Title: Pseudomonas putida PP_1207, HIT domain-containing protein

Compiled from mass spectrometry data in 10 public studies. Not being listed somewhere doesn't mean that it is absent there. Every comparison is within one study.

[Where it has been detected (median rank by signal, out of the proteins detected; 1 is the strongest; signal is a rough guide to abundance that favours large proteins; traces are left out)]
• cultured cells [#1100 of 2100 (10 studies, middle half 1000 to 1300)]

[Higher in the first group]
• L-malate added to D-alanine vs D-alanine alone [engineered Pseudomonas putida KT2440 strain grown in M9 minimal medium]: 1.7x (n=3)
• 30 mM NaF vs no NaF in PP_3125 deletion [Pseudomonas putida KT2440 cells in early exponential growth]: 3x (n=3)
• 0.2 mM NaF vs no NaF in crcB deletion [Pseudomonas putida KT2440 cells in early exponential growth]: 1.9x (n=3)

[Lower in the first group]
• gacA deletion vs parent strain [engineered Pseudomonas putida KT2440 strain 2162 cells]: 8.9x (n=4)
• acetate vs glucose as carbon source [Pseudomonas putida KT2440 wild-type strain cultures]: quantified only in WT glucose (n=3)
• 48 h vs 8 h in deepwell plates [Pseudomonas putida KT2440 engineered strain 2595]: 6.6x (n=3)
• 48 h vs 8 h in tubes [Pseudomonas putida KT2440 engineered strain 2595]: 5.8x (n=3)
• 0.5 uM PQQ vs DMSO, start-phase culture [Pseudomonas putida KT2440 cells]: 1.6x (n=4)
• 50 uM PQQ vs DMSO, start-phase culture [Pseudomonas putida KT2440 cells]: 2.9x (n=4)